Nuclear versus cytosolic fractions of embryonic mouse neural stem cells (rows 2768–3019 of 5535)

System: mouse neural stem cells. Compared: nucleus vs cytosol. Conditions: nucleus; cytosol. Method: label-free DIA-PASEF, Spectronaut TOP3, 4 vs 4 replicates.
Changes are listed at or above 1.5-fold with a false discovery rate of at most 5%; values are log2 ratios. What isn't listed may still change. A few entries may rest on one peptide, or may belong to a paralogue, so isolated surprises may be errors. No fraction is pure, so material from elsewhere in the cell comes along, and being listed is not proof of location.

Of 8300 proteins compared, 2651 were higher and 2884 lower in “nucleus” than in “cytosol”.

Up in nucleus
Symbol,Protein,Log2 fold change,Same direction in
Atp5mj,"ATP synthase F(0) complex subunit j, mitochondrial",+1.6,4/4
Cep83,Centrosomal protein of 83 kDa,+1.6,4/4
Usp36,Ubiquitin carboxyl-terminal hydrolase 36,+1.6,4/4
Ddx50,ATP-dependent RNA helicase DDX50,+1.6,4/4
Qki,KH domain-containing RNA-binding protein QKI,+1.6,4/4
Nrp1,Neuropilin-1,+1.6,4/4
Adarb1,Double-stranded RNA-specific editase 1,+1.6,4/4
Tshz3,Teashirt homolog 3,+1.6,4/4
Dazap1,DAZ-associated protein 1,+1.6,4/4
Ptp4a1,Protein tyrosine phosphatase type IVA 1,+1.6,4/4
Crnkl1,Crooked neck-like protein 1,+1.6,4/4
Uxs1,UDP-glucuronic acid decarboxylase 1,+1.6,4/4
Six4,Homeobox protein SIX4,+1.6,4/4
Cd47,Leukocyte surface antigen CD47,+1.6,4/4
Atpaf2,ATP synthase mitochondrial F1 complex assembly factor 2,+1.6,4/4
Cycs,"Cytochrome c, somatic",+1.6,4/4
Ppp1r35,Protein phosphatase 1 regulatory subunit 35,+1.6,4/4
Nova1,RNA-binding protein Nova-1,+1.6,4/4
Ncln,BOS complex subunit NCLN,+1.6,4/4
Uqcrq,Cytochrome b-c1 complex subunit 8,+1.6,4/4
Brd2,Bromodomain-containing protein 2,+1.6,4/4
Sin3b,Paired amphipathic helix protein Sin3b,+1.6,4/4
Ctr9,RNA polymerase-associated protein CTR9 homolog,+1.6,4/4
Elf2,ETS-related transcription factor Elf-2,+1.6,4/4
Bdp1,Transcription factor TFIIIB component B'' homolog,+1.6,4/4
Mn1,Transcriptional activator MN1,+1.6,4/4
Chd1l,Chromodomain-helicase-DNA-binding protein 1-like,+1.6,4/4
Zdhhc5,Palmitoyltransferase ZDHHC5,+1.6,4/4
Gxylt1,Glucoside xylosyltransferase 1,+1.6,4/4
Ercc3,General transcription and DNA repair factor IIH helicase/translocase subunit XPB,+1.6,4/4
Slc6a9,Sodium- and chloride-dependent glycine transporter 1,+1.6,4/4
Fads2,Acyl-CoA 6-desaturase,+1.6,4/4
Magt1,Dolichyl-diphosphooligosaccharide--protein glycosyltransferase subunit MAGT1,+1.6,4/4
Grtp1,Growth hormone-regulated TBC protein 1,+1.6,4/4
Snapc2,snRNA-activating protein complex subunit 2,+1.6,4/4
Slc1a5,Neutral amino acid transporter B(0),+1.6,4/4
Hspa5,Endoplasmic reticulum chaperone BiP,+1.6,4/4
Pex13,Peroxisomal membrane protein PEX13,+1.6,4/4
Galnt7,N-acetylgalactosaminyltransferase 7,+1.6,4/4
Acsl4,Long-chain-fatty-acid--CoA ligase 4,+1.6,4/4
Alg5,Dolichyl-phosphate beta-glucosyltransferase,+1.6,3/3
Agpat1,1-acyl-sn-glycerol-3-phosphate acyltransferase alpha,+1.6,4/4
Erbin,Erbin,+1.6,4/4
Pecr,Peroxisomal trans-2-enoyl-CoA reductase,+1.6,4/4
Mpped1,Metallophosphoesterase domain-containing protein 1,+1.6,4/4
Sart1,U4/U6.U5 tri-snRNP-associated protein 1,+1.6,4/4
Stxbp3,Syntaxin-binding protein 3,+1.6,4/4
Fads1,Acyl-CoA (8-3)-desaturase,+1.6,4/4
Atp5mf,"ATP synthase F(0) complex subunit f, mitochondrial",+1.6,4/4
Itga6,Integrin alpha-6,+1.6,4/4
Zscan2,Zinc finger and SCAN domain-containing protein 2,+1.6,4/4
Bcl2,Apoptosis regulator Bcl-2,+1.6,4/4
Srsf7,Serine/arginine-rich splicing factor 7,+1.6,4/4
Hyal2,Hyaluronidase-2,+1.6,4/4
Mrps14,Small ribosomal subunit protein uS14m,+1.6,3/3
Col6A3_WT,,+1.6,4/4
Slc35b1,Solute carrier family 35 member B1,+1.6,4/4
Sqle,Squalene monooxygenase,+1.6,4/4
Rsrc1,Serine/Arginine-related protein 53,+1.6,4/4
Isy1,Pre-mRNA-splicing factor ISY1 homolog,+1.6,4/4
Crebbp,Histone lysine acetyltransferase CREBBP,+1.6,4/4
Use1,Vesicle transport protein USE1,+1.6,4/4
Neurog2,Neurogenin-2,+1.6,4/4
Phb1,Prohibitin 1,+1.6,4/4
Lpcat3,Lysophospholipid acyltransferase 5,+1.6,4/4
Smco4,Single-pass membrane and coiled-coil domain-containing protein 4,+1.6,3/3
Cdk12,Cyclin-dependent kinase 12,+1.6,4/4
Kat14,Cysteine-rich protein 2-binding protein,+1.6,4/4
Abl1,Tyrosine-protein kinase ABL1,+1.6,4/4
Nup43,Nucleoporin Nup43,+1.6,4/4
Znf609,Zinc finger protein 609,+1.6,4/4
Snrpe,Small nuclear ribonucleoprotein E,+1.6,4/4
Lamb2,Laminin subunit beta-2,+1.6,4/4
Nsa2,Ribosome biogenesis protein NSA2 homolog,+1.6,4/4
Dnajb11,DnaJ homolog subfamily B member 11,+1.6,4/4
Gtf3c6,General transcription factor 3C polypeptide 6,+1.6,4/4
Znf580,Zinc finger protein 580,+1.6,4/4
Ptprs,Receptor-type tyrosine-protein phosphatase S,+1.6,4/4
Kiaa1549,UPF0606 protein KIAA1549,+1.6,4/4
Extl2,Exostosin-like 2,+1.6,4/4
Naa40,N-alpha-acetyltransferase 40,+1.6,4/4
Sacm1l,Phosphatidylinositol-3-phosphatase SAC1,+1.6,4/4
Khdc4,KH homology domain-containing protein 4,+1.6,4/4
Bclaf1,Bcl-2-associated transcription factor 1,+1.6,4/4
Med7,Mediator of RNA polymerase II transcription subunit 7,+1.6,4/4
H1-3,Histone H1.3,+1.6,4/4
Yaf2,YY1-associated factor 2,+1.6,4/4
Hexb,Beta-hexosaminidase subunit beta,+1.6,4/4
Bnip1,Vesicle transport protein SEC20,+1.6,4/4
Skida1,SKI/DACH domain-containing protein 1,+1.6,4/4
Nsg2,Neuronal vesicle trafficking-associated protein 2,+1.6,4/4
Nxf1,Nuclear RNA export factor 1,+1.6,4/4
Glipr2,Golgi-associated plant pathogenesis-related protein 1,+1.6,4/4
Polr1a,DNA-directed RNA polymerase I subunit RPA1,+1.6,4/4
Gabbr1,Gamma-aminobutyric acid type B receptor subunit 1,+1.6,4/4
Cdk5rap3,CDK5 regulatory subunit-associated protein 3,+1.6,4/4
Arfgap2,ADP-ribosylation factor GTPase-activating protein 2,+1.6,4/4
Cyb5r3,NADH-cytochrome b5 reductase 3,+1.6,4/4
Grm1,Metabotropic glutamate receptor 1,+1.6,4/4
Cyp20a1,Cytochrome P450 20A1,+1.6,4/4
Pycr2,Pyrroline-5-carboxylate reductase 2,+1.6,4/4
Fzd3,Frizzled-3,+1.6,4/4
Pelp1,"Proline-, glutamic acid- and leucine-rich protein 1",+1.6,4/4
Ptprd,Receptor-type tyrosine-protein phosphatase delta,+1.6,4/4
Zfp60,Zinc finger protein 60,+1.6,4/4
Cxxc1,CXXC-type zinc finger protein 1,+1.6,4/4
Smdt1,"Essential MCU regulator, mitochondrial",+1.6,4/4
Snrnp70,U1 small nuclear ribonucleoprotein 70 kDa,+1.6,4/4
Ubtfl1,Upstream-binding factor 1-like protein 1,+1.6,4/4
Flrt3,Leucine-rich repeat transmembrane protein FLRT3,+1.6,4/4
Mboat2,Membrane-bound glycerophospholipid O-acyltransferase 2,+1.6,3/3
Prpf6,Pre-mRNA-processing factor 6,+1.6,4/4
Abcd2,ATP-binding cassette sub-family D member 2,+1.6,4/4
Hacd2,Very-long-chain (3R)-3-hydroxyacyl-CoA dehydratase 2,+1.6,4/4
Mcat,"Malonyl-CoA-acyl carrier protein transacylase, mitochondrial",+1.6,4/4
Micos13,MICOS complex subunit MIC13,+1.6,4/4
Rad54l,DNA repair and recombination protein RAD54-like,+1.6,4/4
C2cd2l,Phospholipid transfer protein C2CD2L,+1.6,4/4
Leng8,Leukocyte receptor cluster member 8 homolog,+1.6,4/4
Strbp,Spermatid perinuclear RNA-binding protein,+1.6,4/4
Setd2,Histone-lysine N-methyltransferase SETD2,+1.6,4/4
Atp2b4,Plasma membrane calcium-transporting ATPase 4,+1.6,4/4
Zfpl1,Zinc finger protein-like 1,+1.6,4/4
Znf335,Zinc finger protein 335,+1.6,4/4
Supt16h,FACT complex subunit SPT16,+1.6,4/4
Derl2,Derlin-2,+1.5,3/3

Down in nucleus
Symbol,Protein name,Log2 fold change,Same direction in
Ptpn12,Tyrosine-protein phosphatase non-receptor type 12,-2.1,4/4
Dcaf5,DDB1- and CUL4-associated factor 5,-2.1,4/4
Lrba,Lipopolysaccharide-responsive and beige-like anchor protein,-2.1,4/4
Hypk,Huntingtin-interacting protein K,-2.1,4/4
Eif3k,Eukaryotic translation initiation factor 3 subunit K,-2.1,4/4
Vps26c,Vacuolar protein sorting-associated protein 26C,-2.1,4/4
Bax,Apoptosis regulator BAX,-2.1,4/4
Apbb1,Amyloid beta precursor protein binding family B member 1,-2.1,4/4
Tyw3,tRNA wybutosine-synthesizing protein 3 homolog,-2.0,4/4
Cog6,Conserved oligomeric Golgi complex subunit 6,-2.0,3/3
Atg16l1,Autophagy-related protein 16-1,-2.0,3/3
Pde1c,"Dual specificity calcium/calmodulin-dependent 3',5'-cyclic nucleotide phosphodiesterase 1C",-2.0,2/2
Fig4,Polyphosphoinositide phosphatase,-2.0,4/4
Wdr47,WD repeat-containing protein 47,-2.0,4/4
Trappc4,Trafficking protein particle complex subunit 4,-2.0,4/4
Ptgr2,Prostaglandin reductase 2,-2.0,3/3
Rundc1,RUN domain-containing protein 1,-2.0,4/4
Flna,Filamin-A,-2.0,4/4
Wdr26,WD repeat-containing protein 26,-2.0,4/4
Tnrc6b,Trinucleotide repeat-containing gene 6B protein,-2.0,4/4
Sec16a,Protein transport protein Sec16A,-2.0,4/4
Eif3d,Eukaryotic translation initiation factor 3 subunit D,-2.0,4/4
Srpk1,SRSF protein kinase 1,-2.0,4/4
Dis3l,DIS3-like exonuclease 1,-2.0,3/3
Unc119b,Protein unc-119 homolog B,-2.0,4/4
Pdcd2l,Programmed cell death protein 2-like,-2.0,3/3
Armc6,Armadillo repeat-containing protein 6,-2.0,4/4
Rps20,Small ribosomal subunit protein uS10,-2.0,4/4
Asb6,Ankyrin repeat and SOCS box protein 6,-2.0,3/3
Nap1l1,Nucleosome assembly protein 1-like 1,-2.0,4/4
Elp6,Elongator complex protein 6,-2.0,4/4
Rpia,Ribose-5-phosphate isomerase,-2.0,4/4
Rpgr,X-linked retinitis pigmentosa GTPase regulator,-2.0,3/3
Psme3ip1,PSME3-interacting protein,-2.0,4/4
Lap3,Cytosol aminopeptidase,-2.0,4/4
Tle5,TLE family member 5,-2.0,4/4
Usp38,Ubiquitin carboxyl-terminal hydrolase 38,-2.0,4/4
Srpk2,SRSF protein kinase 2,-2.0,4/4
Cog2,Conserved oligomeric Golgi complex subunit 2,-2.0,3/3
Rps29,Small ribosomal subunit protein uS14,-2.0,4/4
Stam,Signal transducing adapter molecule 1,-2.0,4/4
Gopc,Golgi-associated PDZ and coiled-coil motif-containing protein,-2.0,4/4
Arcn1,Coatomer subunit delta,-2.0,4/4
Trmo,tRNA (adenine(37)-N6)-methyltransferase,-2.0,2/2
Actr2,Actin-related protein 2,-2.0,4/4
Sephs2,"Selenide, water dikinase 2",-2.0,4/4
Sephs1,"Selenide, water dikinase 1",-2.0,4/4
Commd8,COMM domain-containing protein 8,-2.0,4/4
Renbp,N-acylglucosamine 2-epimerase,-2.0,2/2
Prkra,Interferon-inducible double-stranded RNA-dependent protein kinase activator A,-2.0,4/4
Atxn10,Ataxin-10,-2.0,4/4
Dcun1d1,DCN1-like protein 1,-2.0,4/4
Rpl4,Large ribosomal subunit protein uL4,-2.0,4/4
Mid1ip1,Mid1-interacting protein 1,-2.0,3/3
Asb3,Ankyrin repeat and SOCS box protein 3,-2.0,4/4
Tk1,"Thymidine kinase, cytosolic",-2.0,4/4
Cfap298,Cilia- and flagella-associated protein 298,-2.0,3/3
Wdfy2,WD repeat and FYVE domain-containing protein 2,-2.0,4/4
Ambra1,Activating molecule in BECN1-regulated autophagy protein 1,-2.0,3/3
Ppef2,Serine/threonine-protein phosphatase with EF-hands 2,-2.0,4/4
Naxd,ATP-dependent (S)-NAD(P)H-hydrate dehydratase,-2.0,4/4
Traf6,TNF receptor-associated factor 6,-2.0,4/4
Ube2e3,Ubiquitin-conjugating enzyme E2 E3,-2.0,4/4
Mitd1,MIT domain-containing protein 1,-2.0,4/4
Eri3,ERI1 exoribonuclease 3,-2.0,4/4
Rbm12,RNA-binding protein 12,-2.0,4/4
Kctd6,BTB/POZ domain-containing protein KCTD6,-2.0,2/2
Klhdc2,Kelch domain-containing protein 2,-2.0,4/4
Rpl37a,Large ribosomal subunit protein eL43,-2.0,4/4
Mea1,Male-enhanced antigen 1,-2.0,2/2
Gsn,Gelsolin,-2.0,4/4
Tsr3,18S rRNA aminocarboxypropyltransferase,-2.0,4/4
Ppp2cb,Serine/threonine-protein phosphatase 2A catalytic subunit beta isoform,-2.0,4/4
Trappc5,Trafficking protein particle complex subunit 5,-2.0,4/4
Rps26,Small ribosomal subunit protein eS26,-2.0,4/4
Trmt11,tRNA (guanine(10)-N(2))-methyltransferase TRMT11,-2.0,4/4
Elp1,Elongator complex protein 1,-2.0,4/4
Rpl13a,Large ribosomal subunit protein uL13,-2.0,4/4
Twf1,Twinfilin-1,-2.0,4/4
Msh6,DNA mismatch repair protein Msh6,-2.0,4/4
Csde1,Cold shock domain-containing protein E1,-2.0,4/4
Usp10,Ubiquitin carboxyl-terminal hydrolase 10,-2.0,4/4
Ptpn23,Tyrosine-protein phosphatase non-receptor type 23,-2.0,4/4
Wnk2,Serine/threonine-protein kinase WNK2,-2.0,4/4
Rplp0,Large ribosomal subunit protein uL10,-2.0,4/4
Rpl31,Large ribosomal subunit protein eL31,-2.0,4/4
Arpc3,Actin-related protein 2/3 complex subunit 3,-2.0,4/4
Dnaja2,DnaJ homolog subfamily A member 2,-2.0,4/4
Gipc1,PDZ domain-containing protein GIPC1,-2.0,4/4
Pomp,Proteasome maturation protein,-2.0,2/2
Ttc3,E3 ubiquitin-protein ligase TTC3,-1.9,4/4
Dph6,Diphthine--ammonia ligase,-1.9,2/2
Cdk1,Cyclin-dependent kinase 1,-1.9,4/4
Fpgs,"Folylpolyglutamate synthase, mitochondrial",-1.9,2/2
Gins3,DNA replication complex GINS protein PSF3,-1.9,4/4
Rex1bd,Required for excision 1-B domain-containing protein,-1.9,4/4
Ankrd52,Serine/threonine-protein phosphatase 6 regulatory ankyrin repeat subunit C,-1.9,4/4
Smyd2,N-lysine methyltransferase SMYD2,-1.9,3/3
Pi4kb,Phosphatidylinositol 4-kinase beta,-1.9,4/4
Gspt2,Eukaryotic peptide chain release factor GTP-binding subunit ERF3B,-1.9,4/4
Papola,Poly(A) polymerase alpha,-1.9,4/4
Larp1,La-related protein 1,-1.9,4/4
Tex13c1,Testis-expressed protein 13C-1,-1.9,2/2
Pak3,Serine/threonine-protein kinase PAK 3,-1.9,4/4
Crabp2,Cellular retinoic acid-binding protein 2,-1.9,4/4
Commd10,COMM domain-containing protein 10,-1.9,4/4
Casp2,Caspase-2,-1.9,4/4
Eif3a,Eukaryotic translation initiation factor 3 subunit A,-1.9,4/4
Gins4,DNA replication complex GINS protein SLD5,-1.9,4/4
Alkbh6,Probable RNA/DNA demethylase ALKBH6,-1.9,3/3
Plekhf1,Pleckstrin homology domain-containing family F member 1,-1.9,3/3
Ccdc50,Coiled-coil domain-containing protein 50,-1.9,4/4
Cfap20dc,Protein CFAP20DC,-1.9,2/2
Tut7,Terminal uridylyltransferase 7,-1.9,4/4
Atg5,Autophagy protein 5,-1.9,3/3
Inpp1,Inositol polyphosphate 1-phosphatase,-1.9,2/2
Hlcs,Biotin--protein ligase,-1.9,2/2
Arpc4,Actin-related protein 2/3 complex subunit 4,-1.9,4/4
Tatdn1,Deoxyribonuclease TATDN1,-1.9,2/2
Pnpo,Pyridoxine-5'-phosphate oxidase,-1.9,2/2
Kpna6,Importin subunit alpha-7,-1.9,4/4
Bag2,BAG family molecular chaperone regulator 2,-1.9,4/4
Klhdc4,Kelch domain-containing protein 4,-1.9,4/4
Arpc5l,Actin-related protein 2/3 complex subunit 5-like protein,-1.9,4/4
Ypel5,Protein yippee-like 5,-1.9,3/3
Atxn2,Ataxin-2,-1.9,4/4